Mus musculus Tekt4, Tektin-4

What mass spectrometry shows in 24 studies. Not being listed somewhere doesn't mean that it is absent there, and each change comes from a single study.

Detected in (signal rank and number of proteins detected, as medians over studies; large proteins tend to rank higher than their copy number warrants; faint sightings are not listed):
  sperm  #310 of 4600 (2 studies, 65 to 550)
  round spermatids  #700 of 6100 (2 studies, 520 to 870)
  testis  #730 of 4400 (7 studies, 170 to 1100)
  type II pneumocytes  #1100 of 1600 (1 study)
  alveolar type 2 cells  #1900 of 3700 (1 study)
  lung  #4200 of 6600 (5 studies, 1200 to 6100)
  forebrain  #4700 of 7600 (1 study)

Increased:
  oocytes isolated from mouse ovaries | postnatal day 15 vs day 10 | quantified only in P15 (n=6)
  oocytes isolated from mouse ovaries | postnatal day 21 vs day 15 | 2x (n=6)
  sorted male germ cells from mouse testis | round spermatids vs late diplotene spermatocytes | 4.6x (n=3)
  sorted male germ cells from mouse testis | zygotene vs leptotene spermatocytes | quantified only in Zygotene (n=3)
  sorted male germ cells from mouse testis | early pachytene vs zygotene spermatocytes | 10x (n=3)
  sorted male germ cells from mouse testis | early diplotene vs late pachytene spermatocytes | 1.5x (n=3)
  subcutaneous white adipose tissue of male C57BL/6J mice | cold (5 °C) vs thermoneutral (30 °C), 3 weeks | 5x (n=5)

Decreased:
  lung tissue of mice | bleomycin vs saline, in Vcan heterozygous mice | 4.6x (n=3)
  sperm from the cauda epididymis of 8-week-old male mice | Tmem232 knockout vs wild type | 2.6x (n=3)
  testis of 11-month-old male mice | human aromatase overexpression (AROM+) vs wild type | 1.9x (n=3)
  testes of adult mice | Mov10l1 conditional knockout vs littermate control | 2.3x (n=5)
  testis of six-week-old male C57 mice | NHWD870 (4 mg/kg, 3 weeks) vs untreated | 1.6x (n=3)

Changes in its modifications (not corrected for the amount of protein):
  S314 phosphorylation (A0A3Q4EGQ7): brain (anterior left hemisphere) of mice | P301S (PS19) tauopathy model vs wild type | 1.7x lower (n=4)